# Sus scrofa ATAD1 (ATPase family AAA domain containing 1)

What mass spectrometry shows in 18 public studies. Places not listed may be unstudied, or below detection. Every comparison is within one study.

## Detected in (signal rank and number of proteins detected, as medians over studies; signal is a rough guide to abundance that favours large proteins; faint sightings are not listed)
* right ventricle [no. 750 of 5000 (1 study)]
* left atrium [no. 780 of 5200 (1 study)]
* right atrium [no. 790 of 5200 (1 study)]
* left ventricle [no. 840 of 5000 (1 study)]
* pancreatic ductal organoids [no. 1400 of 8300 (1 study)]
* cecum [no. 1100 of 3500 (1 study)]
* liver [no. 1500 of 5600 (1 study)]
* longissimus dorsi muscle [no. 1400 of 5100 (1 study)]
* heart left ventricle [no. 1100 of 2400 (2 studies, 730 to 1400)]
* heart [no. 1100 of 2400 (1 study)]
* ileum [no. 1300 of 3300 (1 study)]
* duodenum [no. 1400 of 3500 (1 study)]
* caudate nucleus [no. 1800 of 5100 (1 study)]
* heart [no. 940 of 1400 (1 study)]
* jejunum [no. 1600 of 3500 (1 study)]
* stomach fundus [no. 1400 of 2400 (1 study)]
* lung [no. 2300 of 6100 (1 study)]
* stomach pylorus [no. 1600 of 3000 (1 study)]
* granulosa cells [no. 1800 of 3100 (1 study)]
* kidney [no. 1800 of 3300 (1 study)]
* distal colon [no. 1800 of 3200 (1 study)]
* cerebral cortex [no. 2200 of 4600 (1 study)]
* pancreas [no. 2800 of 6500 (2 studies, 2300 to 3300)]
* skeletal muscle [no. 2000 of 3000 (1 study)]
* proximal colon [no. 2200 of 3500 (1 study)]
* anterior pituitary cells [no. 3800 of 6400 (1 study)]

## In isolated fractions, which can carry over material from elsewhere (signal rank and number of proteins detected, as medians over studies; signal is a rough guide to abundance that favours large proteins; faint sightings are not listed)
* gastric parietal cells, tubulovesicles [no. 570 of 2400 (1 study)]